**Homo sapiens ZNF12 (Zinc finger protein 12)**

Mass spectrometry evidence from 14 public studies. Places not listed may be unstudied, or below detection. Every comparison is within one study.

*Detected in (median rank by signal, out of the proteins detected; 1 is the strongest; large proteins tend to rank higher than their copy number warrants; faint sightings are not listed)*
* T-REx-293 cells — #4600 of 8900 (1 study)
* RC-K8 cells — #5100 of 7800 (1 study)
* SH-SY5Y cells — #6100 of 8700 (1 study)

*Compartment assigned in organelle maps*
* nucleus — NCI-H1568 cells, NCI-H1975 cells, NCI-H2009 cells, NCI-H727 cells
* nucleus/chromatin — U2OS cells

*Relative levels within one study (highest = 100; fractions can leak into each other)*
* MCF7 cells 100, SK-BR-3 cells 82, HCC70 cells 80, HCC1937 cells 65, down to BT-549 cells 56
* MCF7 cells 100, BT-20 cells 64, CAL-51 cells 63, HCC1419 cells 58, down to HCC1143 cells 36
* HPB-ALL cells 100, P12-ICHIKAWA cells 96, REH cells 90, COG-LL-355h cells 89, down to Kasumi-2 cells 33

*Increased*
* elesclomol with CuCl2 vs vehicle (DMSO) — human HT-1080 fibrosarcoma cells — 1.6× (n=3)
* IFN-γ (48 h) vs no IFN-γ, both with PTP4A1 siRNA — human NCI-H1944 lung adenocarcinoma cells — 1.3× (n=3)

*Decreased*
* induced hepatocytes vs iPSCs, both control — induced hepatocytes differentiated from human iPSCs in culture vs human induced pluripotent stem cells — 2.7× (n=5)
* differentiation for 10 days vs undifferentiated, wild type — human SH-SY5Y neuroblastoma cells — 1.8× (n=3)

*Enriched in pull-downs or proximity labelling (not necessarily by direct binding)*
* C/EBPα p42-BirA vs BirA alone — neutravidin pull-downs of biotinylated proteins from human NB4 cells expressing BirA ligase — 3.8× (n=8)
* C/EBPα p30-BirA vs BirA alone — neutravidin pull-downs of biotinylated proteins from human NB4 cells expressing BirA ligase — 5× (n=4)
* TurboID-TRIM52 pull-down vs TurboID-EGFP pull-down, both with epoxomicin — streptavidin pull-downs of biotinylated proteins from human RKO cells expressing TurboID-TRIM52 vs streptavidin pull-downs of biotinylated proteins from human RKO cells expressing TurboID-EGFP — quantified only in TRIM52 epoxomicin (n=3)
* H3K9me3-targeted ProtA-Turbo vs IgG-targeted control — streptavidin pull-downs after antibody-targeted ProtA-Turbo biotinylation in human U937 cells — 12× (n=3)

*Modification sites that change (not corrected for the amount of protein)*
* K295 acetylation (P17014): HDAC3 knockout with catalytically inactive HDAC3 vs wild type — human HAP1 cells — 1.5× higher (n=3)